== Matrix vesicle proteome at day 21 versus day 7 of osteogenic differentiation in mouse MC3T3-E1 cultures (1 to 314 of 943) ==

MC3T3-E1 mouse preosteoblasts were induced to mineralize with ascorbic acid and β-glycerophosphate. Matrix vesicles, the extracellular vesicles thought to nucleate mineral, were released from the cell layer and matrix by collagenase digestion and pelleted by differential centrifugation. This comparison sets vesicles from the propagation stage of mineralization (day 21) against those from its onset (day 7).

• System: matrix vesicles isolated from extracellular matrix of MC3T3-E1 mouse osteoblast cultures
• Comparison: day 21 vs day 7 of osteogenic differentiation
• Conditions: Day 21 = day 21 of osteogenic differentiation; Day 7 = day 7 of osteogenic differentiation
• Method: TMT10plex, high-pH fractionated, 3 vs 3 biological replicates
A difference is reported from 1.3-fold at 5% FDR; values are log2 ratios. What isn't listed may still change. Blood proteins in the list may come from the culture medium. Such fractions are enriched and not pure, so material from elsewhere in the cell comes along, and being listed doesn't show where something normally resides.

Of 1633 proteins tested, 466 were higher and 477 lower in “Day 21” than in “Day 7”.

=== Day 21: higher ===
• Acp3 – Prostatic acid phosphatase — +3.5, 3/3 agree
• Csgalnact1 – Chondroitin sulfate N-acetylgalactosaminyltransferase 1 — +3.3, 3/3 agree
• Rtn4 – Reticulon-4 — +2.8, 3/3 agree
• Ifit1 – Antiviral innate immune response effector IFIT1 — +2.8, 3/3 agree
• Nt5e – 5'-nucleotidase — +2.8, 3/3 agree
• Sod2 – Superoxide dismutase [Mn], mitochondrial — +2.5, 3/3 agree
• Pdpn – Podoplanin — +2.4, 3/3 agree
• Polr3a – DNA-directed RNA polymerase subunit — +2.4, 3/3 agree
• Tmed10 – Transmembrane emp24 domain-containing protein 10 — +2.3, 3/3 agree
• Tmed7 – Transmembrane p24-trafficking protein 7 — +2.3, 3/3 agree
• Gpnmb – Transmembrane glycoprotein NMB — +2.2, 3/3 agree
• Ifitm3 – Interferon-induced transmembrane protein 3 — +2.1, 3/3 agree
• Wfs1 – Wolframin — +2.1, 3/3 agree
• Slc39a14 – Metal cation symporter ZIP14 — +2.0, 3/3 agree
• Raet1e – Retinoic acid early-inducible protein 1-epsilon — +2.0, 3/3 agree
• Cxcl12 – Stromal cell-derived factor 1 — +2.0, 3/3 agree
• Calr – Calreticulin — +1.9, 3/3 agree
• Rtn3 – Reticulon-3 — +1.9, 3/3 agree
• Ifi204 – Interferon-activable protein 204 — +1.9, 3/3 agree
• Anpep – Aminopeptidase N — +1.9, 3/3 agree
• Sphk1 – Sphingosine kinase 1 — +1.8, 3/3 agree
• Bst2 – Bone marrow stromal antigen 2 — +1.8, 3/3 agree
• Set – Protein SET — +1.8, 3/3 agree
• Fas – Tumor necrosis factor receptor superfamily member 6 — +1.8, 3/3 agree
• Serinc1 – Serine incorporator 1 — +1.8, 3/3 agree
• Thy1 – Thy-1 membrane glycoprotein — +1.8, 3/3 agree
• Tmed4 – Transmembrane emp24 domain-containing protein 4 — +1.8, 3/3 agree
• Tgm2 – Protein-glutamine gamma-glutamyltransferase 2 — +1.8, 3/3 agree
• Slc2a1 – Solute carrier family 2, facilitated glucose transporter member 1 — +1.7, 3/3 agree
• Tmed9 – Transmembrane emp24 domain-containing protein 9 — +1.7, 3/3 agree
• Galnt1 – Polypeptide N-acetylgalactosaminyltransferase 1 — +1.7, 3/3 agree
• Pvr – Poliovirus receptor — +1.7, 3/3 agree
• Mix23 – Protein MIX23 — +1.7, 3/3 agree
• Cd200 – OX-2 membrane glycoprotein — +1.6, 3/3 agree
• Camk2g – Calcium/calmodulin-dependent protein kinase type II subunit gamma — +1.6, 3/3 agree
• Tmem87b – Transmembrane protein 87B — +1.6, 3/3 agree
• Manf – Mesencephalic astrocyte-derived neurotrophic factor — +1.6, 3/3 agree
• Gng12 – Guanine nucleotide-binding protein G(I)/G(S)/G(O) subunit gamma-12 — +1.6, 3/3 agree
• Bri3bp – BRI3-binding protein — +1.6, 3/3 agree
• Atl3 – Atlastin-3 — +1.5, 3/3 agree
• Plbd2 – Putative phospholipase B-like 2 — +1.5, 3/3 agree
• Cp – Ceruloplasmin — +1.5, 3/3 agree
• Galnt7 – N-acetylgalactosaminyltransferase 7 — +1.5, 3/3 agree
• Mfap5 – Microfibrillar-associated protein 5 — +1.5, 3/3 agree
• Cd47 – Leukocyte surface antigen CD47 — +1.5, 3/3 agree
• Enpep – Glutamyl aminopeptidase — +1.5, 3/3 agree
• Atp6v1d – V-type proton ATPase subunit D — +1.5, 3/3 agree
• Aldh3a1 – Aldehyde dehydrogenase, dimeric NADP-preferring — +1.5, 3/3 agree
• Lman1 – Protein ERGIC-53 — +1.5, 3/3 agree
• Xpnpep2 – Xaa-Pro aminopeptidase 2 — +1.5, 3/3 agree
• Cyb5b – Cytochrome b5 type B — +1.5, 3/3 agree
• Lgals3 – Galectin-3 — +1.5, 3/3 agree
• Lta4h – Leukotriene A-4 hydrolase — +1.5, 3/3 agree
• Dpep1 – Dipeptidase 1 — +1.5, 3/3 agree
• Gns – N-acetylglucosamine-6-sulfatase — +1.4, 3/3 agree
• Sod1 – Superoxide dismutase [Cu-Zn] — +1.4, 3/3 agree
• Tmed3 – Transmembrane emp24 domain-containing protein 3 — +1.4, 3/3 agree
• Canx – Calnexin — +1.4, 3/3 agree
• Ddah2 – Putative hydrolase DDAH2 — +1.4, 3/3 agree
• Actg1 – Actin, cytoplasmic 2 — +1.4, 3/3 agree
• Taldo1 – Transaldolase — +1.4, 3/3 agree
• Septin9 – Septin-9 — +1.4, 3/3 agree
• Arsb – Arylsulfatase B — +1.4, 3/3 agree
• Crabp2 – Cellular retinoic acid-binding protein 2 — +1.4, 3/3 agree
• Extl3 – Exostosin-like 3 — +1.3, 3/3 agree
• Vps37b – Vacuolar protein sorting-associated protein 37B — +1.3, 3/3 agree
• Glo1 – Lactoylglutathione lyase — +1.3, 3/3 agree
• Npc2 – NPC intracellular cholesterol transporter 2 — +1.3, 3/3 agree
• Txnrd1 – Thioredoxin reductase 1, cytoplasmic — +1.3, 3/3 agree
• Lman2 – Vesicular integral-membrane protein VIP36 — +1.3, 3/3 agree
• Mif – Macrophage migration inhibitory factor — +1.3, 3/3 agree
• Csnk2b – Casein kinase II subunit beta — +1.3, 3/3 agree
• Pttg1ip – Pituitary tumor-transforming gene 1 protein-interacting protein — +1.3, 3/3 agree
• Gpi – Glucose-6-phosphate isomerase — +1.3, 3/3 agree
• Aprt – Adenine phosphoribosyltransferase — +1.3, 3/3 agree
• Sec11a – Signal peptidase complex catalytic subunit SEC11A — +1.3, 3/3 agree
• Map1lc3b – Microtubule-associated protein 1 light chain 3 beta — +1.3, 3/3 agree
• Tpi1 – Triosephosphate isomerase — +1.3, 3/3 agree
• Smpdl3b – Acid sphingomyelinase-like phosphodiesterase 3b — +1.2, 3/3 agree
• Edil3 – EGF-like repeat and discoidin I-like domain-containing protein 3 — +1.2, 3/3 agree
• Ppic – Peptidyl-prolyl cis-trans isomerase C — +1.2, 3/3 agree
• Hspa5 – Endoplasmic reticulum chaperone BiP — +1.2, 3/3 agree
• Tmed2 – Transmembrane emp24 domain-containing protein 2 — +1.2, 3/3 agree
• Gabarap – Gamma-aminobutyric acid receptor-associated protein — +1.2, 3/3 agree
• Plpp3 – Phospholipid phosphatase 3 — +1.2, 3/3 agree
• Sdf4 – 45 kDa calcium-binding protein — +1.2, 3/3 agree
• Tmed5 – Transmembrane emp24 domain-containing protein 5 — +1.2, 3/3 agree
• Map1lc3a – Microtubule-associated protein 1 light chain 3 alpha — +1.2, 3/3 agree
• Nucb1 – Nucleobindin-1 — +1.2, 3/3 agree
• Got2 – Aspartate aminotransferase, mitochondrial — +1.2, 3/3 agree
• Lamp1 – Lysosome-associated membrane glycoprotein 1 — +1.2, 3/3 agree
• Vat1 – Synaptic vesicle membrane protein VAT-1 homolog — +1.2, 3/3 agree
• Ephx1 – Epoxide hydrolase 1 — +1.2, 3/3 agree
• Mme – Neprilysin — +1.2, 3/3 agree
• Ergic3 – Endoplasmic reticulum-Golgi intermediate compartment protein 3 — +1.2, 3/3 agree
• Slc12a2 – Solute carrier family 12 member 2 — +1.2, 3/3 agree
• Prkaa1 – 5'-AMP-activated protein kinase catalytic subunit alpha-1 — +1.2, 3/3 agree
• Dtnb – Dystrobrevin beta — +1.2, 3/3 agree
• Csnk2a2 – Casein kinase II subunit alpha' — +1.2, 3/3 agree
• Gdi1 – Rab GDP dissociation inhibitor alpha — +1.2, 3/3 agree
• Rab9a – Ras-related protein Rab-9A — +1.1, 3/3 agree
• Nucb2 – Nucleobindin-2 — +1.1, 3/3 agree
• Stat1 – Signal transducer and activator of transcription 1 — +1.1, 3/3 agree
• Ptx3 – Pentraxin-related protein PTX3 — +1.1, 3/3 agree
• Tfg – TFG protein — +1.1, 3/3 agree
• Rnf13 – E3 ubiquitin-protein ligase RNF13 — +1.1, 3/3 agree
• Rab6a – Ras-related protein Rab-6A — +1.1, 3/3 agree
• Dnajc5 – DnaJ homolog subfamily C member 5 — +1.1, 3/3 agree
• Calhm5 – Calcium homeostasis modulator protein 5 — +1.1, 3/3 agree
• Lgals3bp – Galectin-3-binding protein — +1.1, 3/3 agree
• Tm9sf3 – Transmembrane 9 superfamily member 3 — +1.1, 3/3 agree
• Mesd – LRP chaperone MESD — +1.1, 3/3 agree
• Ptpra – Receptor-type tyrosine-protein phosphatase alpha — +1.1, 3/3 agree
• Npm1 – Nucleophosmin — +1.1, 3/3 agree
• Naglu – Alpha-N-acetylglucosaminidase — +1.1, 3/3 agree
• Mdh2 – Malate dehydrogenase, mitochondrial — +1.1, 3/3 agree
• Cav1 – Caveolin-1 — +1.1, 3/3 agree
• Slc16a1 – Monocarboxylate transporter 1 — +1.1, 3/3 agree
• Calu – Calumenin — +1.1, 3/3 agree
• Basp1 – Brain acid soluble protein 1 — +1.1, 3/3 agree
• Nedd4l – E3 ubiquitin-protein ligase NEDD4-like — +1.1, 3/3 agree
• Fam3c – Protein FAM3C — +1.1, 3/3 agree
• Steap2 – Metalloreductase STEAP2 — +1.1, 3/3 agree
• P2rx4 – P2X purinoceptor 4 — +1.1, 3/3 agree
• F13a1 – Coagulation factor XIII A chain — +1.1, 3/3 agree
• Igf2 – Insulin-like growth factor 2 — +1.1, 3/3 agree
• Tex264 – Testis-expressed protein 264 homolog — +1.0, 3/3 agree
• Cd63 – CD63 antigen — +1.0, 3/3 agree
• Ehd3 – EH domain-containing protein 3 — +1.0, 3/3 agree
• Esd – S-formylglutathione hydrolase — +1.0, 3/3 agree
• Serpinb6 – Serpin B6 — +1.0, 3/3 agree
• Alpl – Alkaline phosphatase, tissue-nonspecific isozyme — +1.0, 3/3 agree
• Galnt2 – Polypeptide N-acetylgalactosaminyltransferase 2 — +1.0, 3/3 agree
• Tmem33 – Transmembrane protein 33 — +1.0, 3/3 agree
• Scarb2 – Lysosome membrane protein 2 — +1.0, 3/3 agree
• Pfn2 – Profilin-2 — +1.0, 3/3 agree
• Npc1 – NPC intracellular cholesterol transporter 1 — +1.0, 3/3 agree
• Ctsl – Procathepsin L — +1.0, 3/3 agree
• Plpbp – Pyridoxal phosphate homeostasis protein — +1.0, 3/3 agree
• Itm2b – Integral membrane protein 2B — +1.0, 3/3 agree
• Bpnt2 – Golgi-resident adenosine 3',5'-bisphosphate 3'-phosphatase — +1.0, 3/3 agree
• Inf2 – Inverted formin-2 — +1.0, 3/3 agree
• Pdia4 – Protein disulfide-isomerase A4 — +1.0, 3/3 agree
• Itga8 – Integrin alpha-8 — +1.0, 3/3 agree
• Pdia6 – Protein disulfide-isomerase A6 — +1.0, 3/3 agree
• Pdia3 – Protein disulfide-isomerase A3 — +1.0, 3/3 agree
• Golim4 – Golgi integral membrane protein 4 — +1.0, 3/3 agree
• Tmed1 – Transmembrane emp24 domain-containing protein 1 — +1.0, 3/3 agree
• Mfge8 – Lactadherin — +1.0, 3/3 agree
• Calm1 – Calmodulin-1 — +1.0, 3/3 agree
• Arrdc1 – Arrestin domain-containing protein 1 — +1.0, 3/3 agree
• Pcyox1 – Prenylcysteine oxidase 1 — +1.0, 3/3 agree
• P2rx7 – P2X purinoceptor 7 — +1.0, 3/3 agree
• Itga5 – Integrin alpha-5 — +1.0, 3/3 agree
• Jtb – Protein JTB — +1.0, 3/3 agree
• Fth1 – Ferritin heavy chain — +1.0, 3/3 agree
• Thop1 – Thimet oligopeptidase — +1.0, 3/3 agree

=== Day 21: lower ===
• Btf3l4 – Transcription factor BTF3 homolog 4 — -3.6, 3/3 agree
• Rpl12 – Large ribosomal subunit protein uL11 — -3.4, 3/3 agree
• Rplp0 – Large ribosomal subunit protein uL10 — -3.1, 3/3 agree
• Rpl38 – Large ribosomal subunit protein eL38 — -3.1, 3/3 agree
• Rpl19 – Large ribosomal subunit protein eL19 — -3.0, 3/3 agree
• Rpl34 – Large ribosomal subunit protein eL34 — -2.9, 3/3 agree
• Rpl36a – Large ribosomal subunit protein eL42 — -2.9, 3/3 agree
• Ptn – Pleiotrophin — -2.8, 3/3 agree
• Rpl37a – Large ribosomal subunit protein eL43 — -2.8, 3/3 agree
• Bgn – Biglycan — -2.8, 3/3 agree
• Rpl37 – Large ribosomal subunit protein eL37 — -2.8, 3/3 agree
• Rpl29 – Large ribosomal subunit protein eL29 — -2.8, 3/3 agree
• Gpc4 – Glypican-4 — -2.7, 3/3 agree
• Col11a1 – Collagen alpha-1(XI) chain — -2.7, 3/3 agree
• Rpl7a – Large ribosomal subunit protein eL8 — -2.7, 3/3 agree
• Rpl28 – Large ribosomal subunit protein eL28 — -2.6, 3/3 agree
• Rpl23a – Large ribosomal subunit protein uL23 — -2.6, 3/3 agree
• Rpl10 – Large ribosomal subunit protein uL16 — -2.6, 3/3 agree
• Rpl13 – Large ribosomal subunit protein eL13 — -2.5, 3/3 agree
• Col1a1 – Collagen alpha-1(I) chain — -2.4, 3/3 agree
• Sap18 – Histone deacetylase complex subunit SAP18 — -2.4, 3/3 agree
• Rpl24 – Large ribosomal subunit protein eL24 — -2.4, 3/3 agree
• Lyar – Cell growth-regulating nucleolar protein — -2.4, 3/3 agree
• Btf3 – Transcription factor BTF3 — -2.4, 3/3 agree
• Top2b – DNA topoisomerase 2-beta — -2.4, 3/3 agree
• Rpl27a – Large ribosomal subunit protein uL15 — -2.4, 3/3 agree
• Rpl36 – Large ribosomal subunit protein eL36 — -2.4, 3/3 agree
• Rpl21 – Large ribosomal subunit protein eL21 — -2.3, 3/3 agree
• Edc4 – Enhancer of mRNA-decapping protein 4 — -2.3, 3/3 agree
• Rpl14 – Large ribosomal subunit protein eL14 — -2.3, 3/3 agree
• Tpst1 – Protein-tyrosine sulfotransferase 1 — -2.2, 3/3 agree
• Rpl8 – Large ribosomal subunit protein uL2 — -2.2, 3/3 agree
• Clta – Clathrin light chain A — -2.2, 3/3 agree
• Rpl27 – Large ribosomal subunit protein eL27 — -2.2, 3/3 agree
• Rpl11 – Large ribosomal subunit protein uL5 — -2.2, 3/3 agree
• Prss23 – Serine protease 23 — -2.2, 3/3 agree
• Fmn1 – Formin-1 — -2.2, 3/3 agree
• Rpl31 – Large ribosomal subunit protein eL31 — -2.1, 3/3 agree
• Gas6 – Growth arrest-specific protein 6 — -2.1, 3/3 agree
• Rpl35a – Large ribosomal subunit protein eL33 — -2.1, 3/3 agree
• Rpl10a – Large ribosomal subunit protein uL1 — -2.1, 3/3 agree
• Rpl7 – Large ribosomal subunit protein uL30 — -2.1, 3/3 agree
• Rpl3 – Large ribosomal subunit protein uL3 — -2.1, 3/3 agree
• Rpl4 – Large ribosomal subunit protein uL4 — -2.1, 3/3 agree
• Wdr6 – tRNA (34-2'-O)-methyltransferase regulator WDR6 — -2.1, 3/3 agree
• Rpl23 – Large ribosomal subunit protein uL14 — -2.1, 3/3 agree
• Rpl26 – Large ribosomal subunit protein uL24 — -2.1, 3/3 agree
• Srpx – Sushi-repeat-containing protein SRPX — -2.0, 3/3 agree
• Trim28 – Transcription intermediary factor 1-beta — -2.0, 3/3 agree
• Rpl15 – Large ribosomal subunit protein eL15 — -2.0, 3/3 agree
• Col5a1 – Collagen alpha-1(V) chain — -2.0, 3/3 agree
• Cltc – Clathrin heavy chain 1 — -2.0, 3/3 agree
• Myh14 – Myosin-14 — -1.9, 3/3 agree
• Ntn1 – Netrin-1 — -1.9, 3/3 agree
• Rpl30 – Large ribosomal subunit protein eL30 — -1.9, 3/3 agree
• Aspn – Asporin — -1.9, 3/3 agree
• Smc3 – Structural maintenance of chromosomes protein 3 — -1.9, 3/3 agree
• Rpl32 – Large ribosomal subunit protein eL32 — -1.9, 3/3 agree
• Rpl13a – Large ribosomal subunit protein uL13 — -1.9, 3/3 agree
• Rps7 – Small ribosomal subunit protein eS7 — -1.8, 3/3 agree
• Gpc1 – Glypican-1 — -1.8, 3/3 agree
• Rpl17 – Large ribosomal subunit protein uL22 — -1.8, 3/3 agree
• Cct5 – T-complex protein 1 subunit epsilon — -1.8, 3/3 agree
• Nfix – Nuclear factor 1 X-type — -1.8, 3/3 agree
• Cltb – Clathrin light chain B — -1.8, 3/3 agree
• Ogn – Mimecan — -1.7, 3/3 agree
• Rps13 – Small ribosomal subunit protein uS15 — -1.7, 3/3 agree
• Ap2m1 – AP-2 complex subunit mu — -1.7, 3/3 agree
• Rps27l – Small ribosomal subunit protein eS27-like — -1.7, 3/3 agree
• Rps2 – Small ribosomal subunit protein uS5 — -1.7, 3/3 agree
• Mcm3 – DNA replication licensing factor MCM3 — -1.7, 3/3 agree
• Srsf3 – Serine/arginine-rich splicing factor 3 — -1.7, 3/3 agree
• Gmppa – Mannose-1-phosphate guanylyltransferase regulatory subunit alpha — -1.7, 3/3 agree
• Rpl22l1 – Ribosomal protein eL22-like 1 — -1.7, 3/3 agree
• Mrpl28 – Large ribosomal subunit protein bL28m — -1.7, 3/3 agree
• Tsr1 – Pre-rRNA-processing protein TSR1 homolog — -1.7, 3/3 agree
• Tcp1 – T-complex protein 1 subunit alpha — -1.7, 3/3 agree
• Pof1b – Protein POF1B — -1.7, 3/3 agree
• Rpl9 – Large ribosomal subunit protein uL6 — -1.6, 3/3 agree
• Angptl2 – Angiopoietin-related protein 2 — -1.6, 3/3 agree
• Snrnp70 – U1 small nuclear ribonucleoprotein 70 kDa — -1.6, 3/3 agree
• Map3k4 – Mitogen-activated protein kinase kinase kinase 4 — -1.6, 3/3 agree
• Rplp2 – Large ribosomal subunit protein P2 — -1.6, 3/3 agree
• Atp5f1b – ATP synthase F(1) complex catalytic subunit beta, mitochondrial — -1.6, 3/3 agree
• Cct3 – T-complex protein 1 subunit gamma — -1.6, 3/3 agree
• Rpl18 – Large ribosomal subunit protein eL18 — -1.6, 3/3 agree
• Rpl6 – Large ribosomal subunit protein eL6 — -1.6, 3/3 agree
• Nedd4 – E3 ubiquitin-protein ligase NEDD4 — -1.5, 3/3 agree
• Psmd13 – 26S proteasome non-ATPase regulatory subunit 13 — -1.5, 3/3 agree
• Atp5po – ATP synthase peripheral stalk subunit OSCP, mitochondrial — -1.5, 3/3 agree
• Fhod1 – FH1/FH2 domain-containing protein 1 — -1.5, 3/3 agree
• Rpl5 – Large ribosomal subunit protein uL18 — -1.5, 3/3 agree
• Rps23 – Small ribosomal subunit protein uS12 — -1.5, 3/3 agree
• Gna12 – Guanine nucleotide-binding protein subunit alpha-12 — -1.5, 3/3 agree
• H2bc14 – Histone H2B type 1-M — -1.5, 3/3 agree
• Cct7 – T-complex protein 1 subunit eta — -1.5, 3/3 agree
• Caprin1 – Caprin-1 — -1.5, 3/3 agree
• Eif3e – Eukaryotic translation initiation factor 3 subunit E — -1.5, 3/3 agree
• Atp5f1a – ATP synthase F(1) complex subunit alpha, mitochondrial — -1.5, 3/3 agree
• Aacs – Acetoacetyl-CoA synthetase — -1.4, 3/3 agree
• Fech – Ferrochelatase, mitochondrial — -1.4, 3/3 agree
• Pa2g4 – Proliferation-associated protein 2G4 — -1.4, 3/3 agree
• Snd1 – Staphylococcal nuclease domain-containing protein 1 — -1.4, 3/3 agree
• Ncbp1 – Nuclear cap-binding protein subunit 1 — -1.4, 3/3 agree
• Top1 – DNA topoisomerase 1 — -1.4, 3/3 agree
• Eif3l – Eukaryotic translation initiation factor 3 subunit L — -1.4, 3/3 agree
• Cct4 – T-complex protein 1 subunit delta — -1.4, 3/3 agree
• Srpx2 – Sushi repeat-containing protein SRPX2 — -1.4, 3/3 agree
• Bloc1s5 – Biogenesis of lysosome-related organelles complex 1 subunit 5 — -1.4, 3/3 agree
• Rpl18a – Large ribosomal subunit protein eL20 — -1.4, 3/3 agree
• Psmd7 – 26S proteasome non-ATPase regulatory subunit 7 — -1.4, 3/3 agree
• Pcca – Propionyl-CoA carboxylase alpha chain, mitochondrial — -1.4, 3/3 agree
• Rps9 – Small ribosomal subunit protein uS4 — -1.4, 3/3 agree
• Mob1b – MOB kinase activator 1B — -1.4, 3/3 agree
• Eif4g1 – Eukaryotic translation initiation factor 4 gamma 1 — -1.4, 3/3 agree
• Rps15 – Small ribosomal subunit protein uS19 — -1.4, 3/3 agree
• Rps24 – Small ribosomal subunit protein eS24 — -1.4, 3/3 agree
• Tgfbi – Transforming growth factor-beta-induced protein ig-h3 — -1.3, 3/3 agree
• Fbln1 – Fibulin-1 — -1.3, 3/3 agree
• Prelp – Prolargin — -1.3, 3/3 agree
• Nmd3 – 60S ribosomal export protein NMD3 — -1.3, 3/3 agree
• Rps29 – Small ribosomal subunit protein uS14 — -1.3, 3/3 agree
• Cnn3 – Calponin-3 — -1.3, 3/3 agree
• Cct6a – T-complex protein 1 subunit zeta — -1.3, 3/3 agree
• Rpl35 – Large ribosomal subunit protein uL29 — -1.3, 3/3 agree
• Nfia – Nuclear factor 1 A-type — -1.3, 3/3 agree
• Eftud2 – 116 kDa U5 small nuclear ribonucleoprotein component — -1.3, 3/3 agree
• Adam10 – Disintegrin and metalloproteinase domain-containing protein 10 — -1.3, 3/3 agree
• Tom1l2 – TOM1-like protein 2 — -1.3, 3/3 agree
• Osbp – Oxysterol-binding protein 1 — -1.3, 3/3 agree
• Psmd11 – 26S proteasome non-ATPase regulatory subunit 11 — -1.3, 3/3 agree
• H3c1 – Histone H3.1 — -1.3, 3/3 agree
• Scara5 – Scavenger receptor class A member 5 — -1.3, 3/3 agree
• Atp5f1e – ATP synthase F(1) complex subunit epsilon, mitochondrial — -1.3, 3/3 agree
• Tmem119 – Transmembrane protein 119 — -1.3, 3/3 agree
• Psmc2 – 26S proteasome regulatory subunit 7 — -1.3, 3/3 agree
• H1-4 – Histone H1.4 — -1.3, 3/3 agree
• Cd109 – CD109 antigen — -1.3, 3/3 agree
• Rapgef1 – Rap guanine nucleotide exchange factor (GEF) 1 — -1.3, 3/3 agree
• Fhip2a – FHF complex subunit HOOK interacting protein 2A — -1.2, 3/3 agree
• H2az1 – Histone H2A.Z — -1.2, 3/3 agree
• Mrpl13 – Large ribosomal subunit protein uL13m — -1.2, 3/3 agree
• Gtpbp1 – GTP-binding protein 1 — -1.2, 3/3 agree
• Ppp2r5d – Serine/threonine-protein phosphatase 2A 56 kDa regulatory subunit — -1.2, 3/3 agree
• Psmd12 – 26S proteasome non-ATPase regulatory subunit 12 — -1.2, 3/3 agree
• Itga10 – Integrin, alpha 10 — -1.2, 3/3 agree
• Fut8 – Alpha-(1,6)-fucosyltransferase — -1.2, 3/3 agree
• Uba52 – Ubiquitin-ribosomal protein eL40 fusion protein — -1.2, 3/3 agree
• Hist2h2aa1 – Histone H2A type 2-A — -1.2, 3/3 agree
• Rps3a – Small ribosomal subunit protein eS1 — -1.2, 3/3 agree
• Gorasp2 – Golgi reassembly-stacking protein 2 — -1.2, 3/3 agree
• Obsl1 – Obscurin-like protein 1 — -1.2, 3/3 agree
• Mccc1 – Methylcrotonoyl-CoA carboxylase subunit alpha, mitochondrial — -1.2, 3/3 agree
• Ssr3 – Translocon-associated protein subunit gamma — -1.2, 3/3 agree
• Smarca5 – SWI/SNF-related matrix-associated actin-dependent regulator of chromatin subfamily A member 5 — -1.2, 3/3 agree
• Oxct1 – Succinyl-CoA:3-ketoacid coenzyme A transferase 1, mitochondrial — -1.2, 3/3 agree
• Dock7 – Dedicator of cytokinesis protein 7 — -1.2, 3/3 agree

Later vesicles carry more podoplanin, an early osteocyte marker, and more of the ecto-nucleotide enzymes 5'-nucleotidase and prostatic acid phosphatase, as well as interferon-induced proteins such as IFIT1, IFITM3 and BST2, and ER and Golgi cargo receptors of the TMED family. Large-subunit ribosomal proteins, type I and XI collagen, biglycan and pleiotrophin are lower at day 21. Because the vesicles come from digestion of the whole cell layer, part of the shift may reflect co-isolated cellular material and the changing make-up of the maturing culture.